PE 40:10

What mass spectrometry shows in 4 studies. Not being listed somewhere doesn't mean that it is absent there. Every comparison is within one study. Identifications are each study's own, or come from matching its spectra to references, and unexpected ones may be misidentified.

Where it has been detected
- kidney (Mus musculus) | 2 studies
- retina (Mus musculus) | 2 studies
- blood plasma (Mus musculus) | 1 study
- sciatic nerve (Mus musculus) | 1 study
- skeletal muscle (Mus musculus) | 1 study

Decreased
- tibialis anterior muscle of mice; mdx/mTR vs wild type: 1.6× (n=6)